# Gallus gallus Eukaryotic elongation factor 2 kinase (EEF2K) [E1C172]

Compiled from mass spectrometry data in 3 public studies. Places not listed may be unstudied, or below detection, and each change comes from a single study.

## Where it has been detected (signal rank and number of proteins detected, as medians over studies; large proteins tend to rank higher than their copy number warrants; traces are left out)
• bursa of Fabricius (Gallus gallus with Reticuloendotheliosis virus) | no. 1100 of 5600 (1 study)
• midbrain | no. 3100 of 5800 (1 study)

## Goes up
• chondrogenic micromass cultures from chicken embryonic limb bud chondroprogenitor cells; day 6 vs day 1 of chondrogenic culture: 1.8× (n=3)